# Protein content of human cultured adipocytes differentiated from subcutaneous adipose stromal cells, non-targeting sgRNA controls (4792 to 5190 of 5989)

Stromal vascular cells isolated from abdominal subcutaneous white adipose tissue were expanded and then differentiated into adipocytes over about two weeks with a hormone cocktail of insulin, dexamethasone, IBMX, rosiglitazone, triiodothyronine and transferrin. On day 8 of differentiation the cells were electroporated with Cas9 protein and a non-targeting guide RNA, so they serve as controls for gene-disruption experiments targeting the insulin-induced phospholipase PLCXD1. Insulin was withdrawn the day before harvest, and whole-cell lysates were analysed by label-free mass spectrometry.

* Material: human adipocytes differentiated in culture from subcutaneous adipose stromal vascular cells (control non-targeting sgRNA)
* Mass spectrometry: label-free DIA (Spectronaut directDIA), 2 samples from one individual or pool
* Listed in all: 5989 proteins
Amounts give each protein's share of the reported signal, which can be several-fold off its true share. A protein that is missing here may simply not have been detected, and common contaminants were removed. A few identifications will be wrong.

gene,protein_id,description,abundance (ppm)
ARHGEF10,O15013,Rho guanine nucleotide exchange factor 10,11
TTC21B,Q7Z4L5,Tetratricopeptide repeat protein 21B,11
URB1,O60287,Nucleolar pre-ribosomal-associated protein 1,11
GXYLT1,Q4G148,Glucoside xylosyltransferase 1,11
PPP4C,P60510,Serine/threonine-protein phosphatase 4 catalytic subunit,11
NAT1,P18440,Arylamine N-acetyltransferase 1,11
STX2,P32856,Syntaxin-2,11
SHFL,Q9NUL5,Shiftless antiviral inhibitor of ribosomal frameshifting protein,11
CACHD1,Q5VU97,VWFA and cache domain-containing protein 1,11
NEFL,P07196,Neurofilament light polypeptide,11
UST,Q9Y2C2,Uronyl 2-sulfotransferase,11
CLEC11A,Q9Y240,C-type lectin domain family 11 member A,11
CHUK,O15111,Inhibitor of nuclear factor kappa-B kinase subunit alpha,11
AP5S1,Q9NUS5,AP-5 complex subunit sigma-1,11
FOCAD,Q5VW36,Focadhesin,11
FRG1,Q14331,Protein FRG1,11
EMC9,Q9Y3B6,ER membrane protein complex subunit 9,11
PPP4R2,Q9NY27,Serine/threonine-protein phosphatase 4 regulatory subunit 2,11
SCAP,Q12770,Sterol regulatory element-binding protein cleavage-activating protein,11
ADAM17,P78536,Disintegrin and metalloproteinase domain-containing protein 17,11
RAB9A,P51151,Ras-related protein Rab-9A,11
H1-0,P07305,Histone H1.0,11
ARIH2,O95376,E3 ubiquitin-protein ligase ARIH2,11
PLA2G4B,P0C869,Cytosolic phospholipase A2 beta,11
MAN2A2,P49641,Alpha-mannosidase 2x,11
GTPBP6,O43824,Putative GTP-binding protein 6,11
AFTPH,Q6ULP2,Aftiphilin,11
PPCDC,Q96CD2,Phosphopantothenoylcysteine decarboxylase,11
NT5C3A,Q9H0P0,Cytosolic 5'-nucleotidase 3A,11
SYNJ2,O15056,Synaptojanin-2,11
ITGA8,P53708,Integrin alpha-8,11
FKBP15,Q5T1M5,FK506-binding protein 15,11
CHLSN,Q9BRJ6,Protein cholesin,11
NIFK,Q9BYG3,MKI67 FHA domain-interacting nucleolar phosphoprotein,11
NME6,O75414,Nucleoside diphosphate kinase 6,11
GRIPAP1,Q4V328,GRIP1-associated protein 1,11
CDC27,P30260,Cell division cycle protein 27 homolog,11
GNAI3,P08754,Guanine nucleotide-binding protein G(i) subunit alpha-3,11
INPP5A,Q14642,Inositol polyphosphate-5-phosphatase A,11
MCL1,Q07820,Induced myeloid leukemia cell differentiation protein Mcl-1,11
WDR75,Q8IWA0,WD repeat-containing protein 75,11
BRK1,Q8WUW1,Protein BRICK1,11
AMBRA1,Q9C0C7,Activating molecule in BECN1-regulated autophagy protein 1,11
TSSC4,Q9Y5U2,U5 small nuclear ribonucleoprotein TSSC4,11
PXMP4,Q9Y6I8,Peroxisomal membrane protein 4,11
RNF214,Q8ND24,RING finger protein 214,11
IGFBP5,P24593,Insulin-like growth factor-binding protein 5,11
DMAP1,Q9NPF5,DNA methyltransferase 1-associated protein 1,11
NAA25,Q14CX7,"N-alpha-acetyltransferase 25, NatB auxiliary subunit",11
PSIP1,O75475,PC4 and SFRS1-interacting protein,11
GALE,Q14376,UDP-glucose 4-epimerase,11
DPY19L1,A0A1B0GW05,"Isoform of Q2PZI1, Probable C-mannosyltransferase DPY19L1",11
GSK3A,P49840,Glycogen synthase kinase-3 alpha,11
STAMBPL1,Q96FJ0,AMSH-like protease,11
BUD31,P41223,Protein BUD31 homolog,11
PRKAG2,Q9UGJ0,5'-AMP-activated protein kinase subunit gamma-2,11
DCAF1,Q9Y4B6,DDB1- and CUL4-associated factor 1,11
ITGA3,P26006,Integrin alpha-3,11
INTS7,Q9NVH2,Integrator complex subunit 7,11
RBCK1,Q9BYM8,RanBP-type and C3HC4-type zinc finger-containing protein 1,11
PDZD11,Q5EBL8,PDZ domain-containing protein 11,11
ZDHHC5,Q9C0B5,Palmitoyltransferase ZDHHC5,11
WDTC1,Q8N5D0,WD and tetratricopeptide repeats protein 1,11
DMD,P11532,Dystrophin,11
PPP2R1B,P30154,Serine/threonine-protein phosphatase 2A 65 kDa regulatory subunit A beta isoform,11
CC2D1A,Q6P1N0,Coiled-coil and C2 domain-containing protein 1A,11
C1S,P09871,Complement C1s subcomponent,11
CTSO,P43234,Cathepsin O,11
TNS3,Q68CZ2,Tensin-3,11
FAIM,Q9NVQ4,Fas apoptotic inhibitory molecule 1,11
PEX19,P40855,Peroxisomal biogenesis factor 19,11
OXLD1,Q5BKU9,Oxidoreductase-like domain-containing protein 1,11
SNAP47,Q5SQN1,Synaptosomal-associated protein 47,11
IFIT2,P09913,Interferon-induced protein with tetratricopeptide repeats 2,11
ABCA9,Q8IUA7,ATP-binding cassette sub-family A member 9,11
EXD2,Q9NVH0,Exonuclease 3'-5' domain-containing protein 2,11
FAM98C,Q17RN3,Protein FAM98C,11
PEX12,O00623,Peroxisome assembly protein 12,11
SLC30A9,Q6PML9,"Proton-coupled zinc antiporter SLC30A9, mitochondrial",11
ITPRIPL2,Q3MIP1,"Inositol 1,4,5-trisphosphate receptor-interacting protein-like 2",11
SH3PXD2A,Q5TCZ1,SH3 and PX domain-containing protein 2A,11
WDR6,Q9NNW5,tRNA (34-2'-O)-methyltransferase regulator WDR6,11
TRAF6,Q9Y4K3,TNF receptor-associated factor 6,11
C1orf50,Q9BV19,Uncharacterized protein C1orf50,11
RPP40,O75818,Ribonuclease P protein subunit p40,11
MINK1,Q8N4C8,Misshapen-like kinase 1,11
PFKFB1,P16118,"6-phosphofructo-2-kinase/fructose-2,6-bisphosphatase 1",11
ABCC4,O15439,ATP-binding cassette sub-family C member 4,11
ANAPC4,Q9UJX5,Anaphase-promoting complex subunit 4,11
PRRC2B,Q5JSZ5,Protein PRRC2B,11
CD58,P19256,Lymphocyte function-associated antigen 3,11
IFT172,Q9UG01,Intraflagellar transport protein 172 homolog,11
FBXO30,Q8TB52,F-box only protein 30,11
PCDH7,O60245,Protocadherin-7,11
PDCL,Q13371,Phosducin-like protein,11
RWDD1,Q9H446,RWD domain-containing protein 1,11
MED12,Q93074,Mediator of RNA polymerase II transcription subunit 12,11
SCYL3,Q8IZE3,Protein-associating with the carboxyl-terminal domain of ezrin,11
RICTOR,Q6R327,Rapamycin-insensitive companion of mTOR,11
MRPS10,P82664,Small ribosomal subunit protein uS10m,11
GTDC1,Q4AE62,tRNA-queuosine alpha-mannosyltransferase,11
TRMT1,Q9NXH9,tRNA (guanine(26)-N(2))-dimethyltransferase,11
VEZT,Q9HBM0,Vezatin,11
PTPRK,Q15262,Receptor-type tyrosine-protein phosphatase kappa,11
SRCAP,Q6ZRS2,Helicase SRCAP,11
MXRA7,P84157,Matrix-remodeling-associated protein 7,11
ZCCHC8,Q6NZY4,Zinc finger CCHC domain-containing protein 8,11
ILKAP,Q9H0C8,Integrin-linked kinase-associated serine/threonine phosphatase 2C,11
ALDH1A1,P00352,Aldehyde dehydrogenase 1A1,11
DTX3L,Q8TDB6,E3 ubiquitin-protein ligase DTX3L,11
MAP3K4,Q9Y6R4,Mitogen-activated protein kinase kinase kinase 4,11
ERI3,O43414,ERI1 exoribonuclease 3,11
DST,Q03001,Dystonin,11
VCPIP1,Q96JH7,Deubiquitinating protein VCPIP1,11
ALKBH5,Q6P6C2,RNA demethylase ALKBH5,11
CCDC9,A0A2R8Y4Z8,"Isoform of Q9Y3X0, Coiled-coil domain-containing protein 9",11
LRIG3,Q6UXM1,Leucine-rich repeats and immunoglobulin-like domains protein 3,11
BBS9,Q3SYG4,Protein PTHB1,11
IK,Q13123,Protein Red,11
POLB,P06746,DNA polymerase beta,11
PPP1R9B,Q96SB3,Neurabin-2,11
FYTTD1,Q96QD9,UAP56-interacting factor,11
TMEM184C,Q9NVA4,Transmembrane protein 184C,11
CEPT1,Q9Y6K0,Choline/ethanolaminephosphotransferase 1,11
CIBAR1,A1XBS5,CBY1-interacting BAR domain-containing protein 1,11
HPF1,Q9NWY4,Histone PARylation factor 1,11
INTS13,Q9NVM9,Integrator complex subunit 13,11
RBM10,P98175,RNA-binding protein 10,11
SESN1,Q9Y6P5,Sestrin-1,10
KIAA0513,O60268,Uncharacterized protein KIAA0513,10
MTHFR,P42898,Methylenetetrahydrofolate reductase (NADPH),10
UBL3,O95164,Ubiquitin-like protein 3,10
HEXIM1,O94992,Protein HEXIM1,10
ADGRL2,O95490,Adhesion G protein-coupled receptor L2,10
NHERF1,O14745,Na(+)/H(+) exchange regulatory cofactor NHE-RF1,10
UBE3B,Q7Z3V4,Ubiquitin-protein ligase E3B,10
SMG5,Q9UPR3,Nonsense-mediated mRNA decay factor SMG5,10
ATP5MF-PTCD1,G3V325,"ATP5MF-PTCD1 readthrough, PPR_long domain-containing protein",10
ARHGAP26,Q9UNA1,Rho GTPase-activating protein 26,10
MTHFD1L,Q6UB35,"Monofunctional C1-tetrahydrofolate synthase, mitochondrial",10
HECA,Q9UBI9,Headcase protein homolog,10
STARD13,Q9Y3M8,StAR-related lipid transfer protein 13,10
ATOX1,O00244,Copper transport protein ATOX1,10
C9orf72,Q96LT7,Guanine nucleotide exchange factor C9orf72,10
RRP1B,Q14684,Ribosomal RNA processing protein 1 homolog B,10
UTP14A,Q9BVJ6,U3 small nucleolar RNA-associated protein 14 homolog A,10
UBR5,O95071,E3 ubiquitin-protein ligase UBR5,10
SCLY,Q96I15,Selenocysteine lyase,10
PEX13,Q92968,Peroxisomal membrane protein PEX13,10
AMACR,Q9UHK6,Alpha-methylacyl-CoA racemase,10
ALG8,Q9BVK2,"Dolichyl pyrophosphate Glc1Man9GlcNAc2 alpha-1,3-glucosyltransferase",10
AKAP8L,Q9ULX6,A-kinase anchor protein 8-like,10
VCPKMT,Q9H867,Protein N-lysine methyltransferase METTL21D,10
C17orf75,Q9HAS0,Protein Njmu-R1,10
MOCS3,O95396,Adenylyltransferase and sulfurtransferase MOCS3,10
C1QTNF1,Q9BXJ1,Complement C1q tumor necrosis factor-related protein 1,10
GCC1,Q96CN9,GRIP and coiled-coil domain-containing protein 1,10
HDAC4,P56524,Histone deacetylase 4,10
RB1CC1,Q8TDY2,RB1-inducible coiled-coil protein 1,10
CROT,Q9UKG9,Peroxisomal carnitine O-octanoyltransferase,10
C1GALT1,Q9NS00,Glycoprotein-N-acetylgalactosamine 3-beta-galactosyltransferase 1,10
CDC42EP1,Q00587,Cdc42 effector protein 1,10
FPGT,O14772,Fucose-1-phosphate guanylyltransferase,10
MATN2,O00339,Matrilin-2,10
PHKA1,P46020,"Phosphorylase b kinase regulatory subunit alpha, skeletal muscle isoform",10
FBXO3,Q9UK99,F-box only protein 3,10
SIK2,Q9H0K1,Serine/threonine-protein kinase SIK2,10
RAMAC,Q9BTL3,RNA guanine-N7 methyltransferase activating subunit,10
DHX8,Q14562,ATP-dependent RNA helicase DHX8,10
PDP2,Q9P2J9,"[Pyruvate dehydrogenase [acetyl-transferring]]-phosphatase 2, mitochondrial",10
FAM136A,Q96C01,Protein FAM136A,10
LRRN4CL,Q8ND94,LRRN4 C-terminal-like protein,10
SLU7,O95391,Pre-mRNA-splicing factor SLU7,10
STK10,O94804,Serine/threonine-protein kinase 10,10
TFPI,P10646,Tissue factor pathway inhibitor,10
SFSWAP,Q12872,"Splicing factor, suppressor of white-apricot homolog",10
UPRT,Q96BW1,Uracil phosphoribosyltransferase homolog,10
RNF40,O75150,E3 ubiquitin-protein ligase BRE1B,10
WNT5A,P41221,Protein Wnt-5a,10
INIP,Q9NRY2,SOSS complex subunit C,10
ZMYND11,Q15326,Zinc finger MYND domain-containing protein 11,10
SLC5A6,Q9Y289,Sodium-dependent multivitamin transporter,10
ECSIT,Q9BQ95,"Evolutionarily conserved signaling intermediate in Toll pathway, mitochondrial",10
MLXIPL,Q9NP71,Carbohydrate-responsive element-binding protein,10
CNST,Q6PJW8,Consortin,10
HMGCR,P04035,3-hydroxy-3-methylglutaryl-coenzyme A reductase,10
ARL2BP,Q9Y2Y0,ADP-ribosylation factor-like protein 2-binding protein,10
ENSEMBL:ENSBTAP00000024146,ENSEMBL:ENSBTAP00000024146,taurus) similar to alpha-2-macroglobulin isoform 1,10
H1-10,Q92522,Histone H1.10,10
VGLL4,Q14135,Transcription cofactor vestigial-like protein 4,10
RALBP1,Q15311,RalA-binding protein 1,10
ORC3,Q9UBD5,Origin recognition complex subunit 3,10
SNED1,Q8TER0,"Sushi, nidogen and EGF-like domain-containing protein 1",10
YEATS4,O95619,YEATS domain-containing protein 4,10
NUFIP2,Q7Z417,FMR1-interacting protein NUFIP2,10
DNAJB12,Q9NXW2,DnaJ homolog subfamily B member 12,10
MADD,Q8WXG6,MAP kinase-activating death domain protein,10
CASP10,Q92851,Caspase-10,10
TAF7,Q15545,Transcription initiation factor TFIID subunit 7,10
HSPA4L,O95757,Heat shock 70 kDa protein 4L,10
BABAM1,Q9NWV8,BRISC and BRCA1-A complex member 1,10
NEDD1,Q8NHV4,Protein NEDD1,9.9
AP4M1,O00189,AP-4 complex subunit mu-1,9.9
SNX30,Q5VWJ9,Sorting nexin-30,9.9
PSPC1,Q8WXF1,Paraspeckle component 1,9.9
ROR1,Q01973,Inactive tyrosine-protein kinase transmembrane receptor ROR1,9.9
WDR35,Q9P2L0,WD repeat-containing protein 35,9.9
HGF,P14210,Hepatocyte growth factor,9.9
FAM20B,O75063,Glycosaminoglycan xylosylkinase,9.9
ATF7,P17544,Cyclic AMP-dependent transcription factor ATF-7,9.9
PRKD2,Q9BZL6,Serine/threonine-protein kinase D2,9.9
STEAP3,Q658P3,Metalloreductase STEAP3,9.9
TRIM38,O00635,E3 ubiquitin-protein ligase TRIM38,9.9
MTCL1,Q9Y4B5,Microtubule cross-linking factor 1,9.9
UXS1,Q8NBZ7,UDP-glucuronic acid decarboxylase 1,9.8
INSR,P06213,Insulin receptor,9.8
CSTF2,P33240,Cleavage stimulation factor subunit 2,9.8
ARFIP2,P53365,Arfaptin-2,9.8
WASHC3,Q9Y3C0,WASH complex subunit 3,9.8
C1GALT1C1,Q96EU7,C1GALT1-specific chaperone 1,9.8
MTIF2,P46199,"Translation initiation factor IF-2, mitochondrial",9.8
GGPS1,O95749,Geranylgeranyl pyrophosphate synthase,9.8
BBS1,Q8NFJ9,BBSome complex member BBS1,9.8
CFAP410,O43822,Cilia- and flagella-associated protein 410,9.8
RPGRIP1L,Q68CZ1,Protein fantom,9.7
MORC3,Q14149,MORC family CW-type zinc finger protein 3,9.7
MAZ,P56270,Myc-associated zinc finger protein,9.7
HPS5,Q9UPZ3,BLOC-2 complex member HPS5,9.7
PHACTR4,Q8IZ21,Phosphatase and actin regulator 4,9.6
PRKCE,Q02156,Protein kinase C epsilon type,9.6
STAG2,Q8N3U4,Cohesin subunit SA-2,9.6
CPSF4,O95639,Cleavage and polyadenylation specificity factor subunit 4,9.6
C2CD5,Q86YS7,C2 domain-containing protein 5,9.6
NCK2,O43639,Cytoplasmic protein NCK2,9.6
VIRMA,Q69YN4,Protein virilizer homolog,9.6
GGA3,Q9NZ52,ADP-ribosylation factor-binding protein GGA3,9.6
DAPK2,Q9UIK4,Death-associated protein kinase 2,9.6
COQ8B,Q96D53,"Atypical kinase COQ8B, mitochondrial",9.6
GIPC1,O14908,PDZ domain-containing protein GIPC1,9.5
RHEB,Q15382,GTP-binding protein Rheb,9.5
SELENOO,Q9BVL4,"Protein adenylyltransferase SelO, mitochondrial",9.5
CDK16,Q00536,Cyclin-dependent kinase 16,9.5
CUX1,P39880,Homeobox protein cut-like 1,9.5
GGCX,P38435,Vitamin K-dependent gamma-carboxylase,9.5
CHD4,Q14839,Chromodomain-helicase-DNA-binding protein 4,9.5
C1orf21,Q9H246,Uncharacterized protein C1orf21,9.5
PALMD,Q9NP74,Palmdelphin,9.5
PDE4DIP,Q5VU43,Myomegalin,9.5
DOP1B,Q9Y3R5,Protein DOP1B,9.5
GNA12,Q03113,Guanine nucleotide-binding protein subunit alpha-12,9.5
DDX18,Q9NVP1,ATP-dependent RNA helicase DDX18,9.5
ATP13A3,Q9H7F0,Polyamine-transporting ATPase 13A3,9.5
SAP30BP,Q9UHR5,SAP30-binding protein,9.5
HPN,P05981,Serine protease hepsin,9.5
CKMT1A,P12532,"Creatine kinase U-type, mitochondrial",9.4
GLYR1,Q49A26,Cytokine-like nuclear factor N-PAC,9.4
ABL1,P00519,Tyrosine-protein kinase ABL1,9.4
SH3BP4,Q9P0V3,SH3 domain-binding protein 4,9.4
THEM4,Q5T1C6,Acyl-coenzyme A thioesterase THEM4,9.4
USP4,Q13107,Ubiquitin carboxyl-terminal hydrolase 4,9.4
DGAT2,S4R3S3,"Isoform of Q96PD7, Diacylglycerol O-acyltransferase 2",9.4
MED4,Q9NPJ6,Mediator of RNA polymerase II transcription subunit 4,9.4
ENO3,P13929,Beta-enolase,9.4
NOL8,Q76FK4,Nucleolar protein 8,9.4
ABI3BP,Q7Z7G0,Target of Nesh-SH3,9.4
HPS6,Q86YV9,BLOC-2 complex member HPS6,9.4
ATP6V0C,H3BNI4,"Isoform of P27449, V-type proton ATPase proteolipid subunit",9.3
ZKSCAN1,P17029,Zinc finger protein with KRAB and SCAN domains 1,9.3
SDC4,P31431,Syndecan-4,9.3
DAPK3,O43293,Death-associated protein kinase 3,9.3
HOOK2,Q96ED9,Protein Hook homolog 2,9.3
ZNF346,Q9UL40,Zinc finger protein 346,9.3
TGFBR3,Q03167,Transforming growth factor beta receptor type 3,9.3
TXLNA,P40222,Alpha-taxilin,9.3
SMNDC1,O75940,Survival of motor neuron-related-splicing factor 30,9.3
TMEM94,Q12767,Transmembrane protein 94,9.3
NSMAF,Q92636,Protein FAN,9.3
REPS2,Q8NFH8,RalBP1-associated Eps domain-containing protein 2,9.3
SLC38A2,Q96QD8,Sodium-coupled neutral amino acid symporter 2,9.3
PTPMT1,Q8WUK0,Phosphatidylglycerophosphatase and protein-tyrosine phosphatase 1,9.2
TMEM259,Q4ZIN3,Membralin,9.2
SSBP4,Q9BWG4,Single-stranded DNA-binding protein 4,9.2
KDM2A,Q9Y2K7,Lysine-specific demethylase 2A,9.2
PEX1,O43933,Peroxisomal ATPase PEX1,9.2
PAXX,Q9BUH6,Protein PAXX,9.2
MBOAT7,Q96N66,Membrane-bound acylglycerophosphatidylinositol O-acyltransferase MBOAT7,9.2
LZTFL1,Q9NQ48,Leucine zipper transcription factor-like protein 1,9.2
FHL3,Q13643,Four and a half LIM domains protein 3,9.2
SACS,Q9NZJ4,Sacsin,9.2
DGUOK,Q16854,"Deoxyguanosine kinase, mitochondrial",9.1
THADA,Q6YHU6,tRNA (32-2'-O)-methyltransferase regulator THADA,9.1
CDK7,P50613,Cyclin-dependent kinase 7,9.1
CCDC134,Q9H6E4,Coiled-coil domain-containing protein 134,9.1
PAXBP1,Q9Y5B6,PAX3- and PAX7-binding protein 1,9.1
MED16,Q9Y2X0,Mediator of RNA polymerase II transcription subunit 16,9.1
EFNB1,P98172,Ephrin-B1,9.1
ANKH,Q9HCJ1,Mineralization regulator ANKH,9.1
RFC4,P35249,Replication factor C subunit 4,9.1
LARP7,Q4G0J3,La-related protein 7,9.1
MGRN1,O60291,E3 ubiquitin-protein ligase MGRN1,9.1
FAM118B,Q9BPY3,Protein FAM118B,9.1
PTPN23,Q9H3S7,Tyrosine-protein phosphatase non-receptor type 23,9.1
RNF20,Q5VTR2,E3 ubiquitin-protein ligase BRE1A,9.1
AGAP3,Q96P47,"Arf-GAP with GTPase, ANK repeat and PH domain-containing protein 3",9
WDR46,O15213,WD repeat-containing protein 46,9
DPH1,Q9BZG8,2-(3-amino-3-carboxypropyl)histidine synthase subunit 1,9
RNF146,Q9NTX7,E3 ubiquitin-protein ligase RNF146,9
ANKRD44,Q8N8A2,Serine/threonine-protein phosphatase 6 regulatory ankyrin repeat subunit B,9
NBR1,Q14596,Next to BRCA1 gene 1 protein,9
RC3H1,Q5TC82,Roquin-1,9
TPPP3,Q9BW30,Tubulin polymerization-promoting protein family member 3,9
TFB2M,Q9H5Q4,"Dimethyladenosine transferase 2, mitochondrial",9
NCOA5,Q9HCD5,Nuclear receptor coactivator 5,9
TTC8,Q8TAM2,Tetratricopeptide repeat protein 8,9
RPUSD4,Q96CM3,"Pseudouridylate synthase RPUSD4, mitochondrial",9
IFT22,Q9H7X7,Intraflagellar transport protein 22 homolog,8.9
CBS,P35520,Cystathionine beta-synthase,8.9
MTRF1L,Q9UGC7,"Peptide chain release factor 1-like, mitochondrial",8.9
MARCKSL1,P49006,MARCKS-related protein,8.9
CLP1,Q92989,Polyribonucleotide 5'-hydroxyl-kinase Clp1,8.9
TECPR1,Q7Z6L1,Tectonin beta-propeller repeat-containing protein 1,8.9
PIP5K1A,Q99755,Phosphatidylinositol 4-phosphate 5-kinase type-1 alpha,8.9
ERGIC2,Q96RQ1,Endoplasmic reticulum-Golgi intermediate compartment protein 2,8.9
GRB10,Q13322,Growth factor receptor-bound protein 10,8.9
NELFCD,Q8IXH7,Negative elongation factor C/D,8.9
MED1,Q15648,Mediator of RNA polymerase II transcription subunit 1,8.9
CHD2,O14647,Chromodomain-helicase-DNA-binding protein 2,8.9
COG5,Q9UP83,Conserved oligomeric Golgi complex subunit 5,8.9
ARHGEF6,Q15052,Rho guanine nucleotide exchange factor 6,8.8
CARD6,Q9BX69,Caspase recruitment domain-containing protein 6,8.8
DPY30,Q9C005,Protein dpy-30 homolog,8.8
SP1,P08047,Transcription factor Sp1,8.8
TMEM87B,Q96K49,Transmembrane protein 87B,8.8
CAMKK1,Q8N5S9,Calcium/calmodulin-dependent protein kinase kinase 1,8.8
NANP,Q8TBE9,N-acylneuraminate-9-phosphatase,8.8
CYTH3,O43739,Cytohesin-3,8.8
PKN2,Q16513,Serine/threonine-protein kinase N2,8.8
GPKOW,Q92917,G-patch domain and KOW motifs-containing protein,8.8
RAB3IL1,Q8TBN0,Guanine nucleotide exchange factor for Rab-3A,8.8
DENND4B,O75064,DENN domain-containing protein 4B,8.8
CD2BP2,O95400,CD2 antigen cytoplasmic tail-binding protein 2,8.8
SEC23B,Q15437,Protein transport protein Sec23B,8.8
ACTR5,Q9H9F9,Actin-related protein 5,8.8
BCL10,O95999,B-cell lymphoma/leukemia 10,8.7
DYM,Q7RTS9,Dymeclin,8.7
TMEM263,Q8WUH6,Transmembrane protein 263,8.7
ANXA10,Q9UJ72,Annexin A10,8.7
USP48,Q86UV5,Ubiquitin carboxyl-terminal hydrolase 48,8.7
TRIM16,O95361,Tripartite motif-containing protein 16,8.7
VAMP5,O95183,Vesicle-associated membrane protein 5,8.7
THBS2,P35442,Thrombospondin-2,8.7
RRP7A,Q9Y3A4,Ribosomal RNA-processing protein 7 homolog A,8.7
EFNA5,P52803,Ephrin-A5,8.7
UBL5,Q9BZL1,Ubiquitin-like protein 5,8.7
CREB3L2,Q70SY1,Cyclic AMP-responsive element-binding protein 3-like protein 2,8.7
USP34,Q70CQ2,Ubiquitin carboxyl-terminal hydrolase 34,8.7
TYW1,Q9NV66,S-adenosyl-L-methionine-dependent tRNA 4-demethylwyosine synthase TYW1,8.7
HDAC3,O15379,Histone deacetylase 3,8.6
PCDHGA10,Q9Y5H3,Protocadherin gamma-A10,8.6
RNF149,Q8NC42,E3 ubiquitin-protein ligase RNF149,8.6
PPP2R2D,Q66LE6,Serine/threonine-protein phosphatase 2A 55 kDa regulatory subunit B delta isoform,8.6
EPG5,Q9HCE0,Ectopic P granules protein 5 homolog,8.6
UBE4A,Q14139,Ubiquitin conjugation factor E4 A,8.6
FIBIN,Q8TAL6,Fin bud initiation factor homolog,8.6
STEAP2,Q8NFT2,Metalloreductase STEAP2,8.6
TAF4,O00268,Transcription initiation factor TFIID subunit 4,8.5
TBK1,Q9UHD2,Serine/threonine-protein kinase TBK1,8.5
IGSF10,Q6WRI0,Immunoglobulin superfamily member 10,8.5
RBMS2,Q15434,"RNA-binding motif, single-stranded-interacting protein 2",8.5
SIN3B,O75182,Paired amphipathic helix protein Sin3b,8.5
TERF2IP,Q9NYB0,Telomeric repeat-binding factor 2-interacting protein 1,8.5
XPO6,Q96QU8,Exportin-6,8.5
CDC73,Q6P1J9,Parafibromin,8.5
NT5C3B,Q969T7,7-methylguanosine phosphate-specific 5'-nucleotidase,8.5
ZDHHC17,Q8IUH5,Palmitoyltransferase ZDHHC17,8.5
MNAT1,P51948,CDK-activating kinase assembly factor MAT1,8.5
WWOX,Q9NZC7,WW domain-containing oxidoreductase,8.5
SNX16,P57768,Sorting nexin-16,8.5
GALNT16,Q8N428,Polypeptide N-acetylgalactosaminyltransferase 16,8.5
DNAJC5,Q9H3Z4,DnaJ homolog subfamily C member 5,8.5
AFG1L,Q8WV93,AFG1-like ATPase,8.5
PRMT6,Q96LA8,Protein arginine N-methyltransferase 6,8.4
NME7,Q9Y5B8,Nucleoside diphosphate kinase homolog 7,8.4
RB1,P06400,Retinoblastoma-associated protein,8.4
COQ10B,Q9H8M1,"Coenzyme Q-binding protein COQ10 homolog B, mitochondrial",8.4
FBXO4,Q9UKT5,F-box only protein 4,8.4
KYAT1,Q16773,Kynurenine--oxoglutarate transaminase 1,8.4
TUBGCP5,Q96RT8,Gamma-tubulin complex component 5,8.4
PIGG,Q5H8A4,"GPI ethanolamine phosphate transferase 2, catalytic subunit",8.4
ABHD14A,Q9BUJ0,Protein ABHD14A,8.4
SCAI,Q8N9R8,Protein SCAI,8.4
TSEN34,Q9BSV6,tRNA-splicing endonuclease subunit Sen34,8.4
TAB2,Q9NYJ8,TGF-beta-activated kinase 1 and MAP3K7-binding protein 2,8.4
SF3B4,Q15427,Splicing factor 3B subunit 4,8.4
TACC1,O75410,Transforming acidic coiled-coil-containing protein 1,8.3
CASTOR1,Q8WTX7,Cytosolic arginine sensor for mTORC1 subunit 1,8.3
ITGBL1,O95965,Integrin beta-like protein 1,8.3
VAMP3,Q15836,Vesicle-associated membrane protein 3,8.3
STK16,O75716,Serine/threonine-protein kinase 16,8.3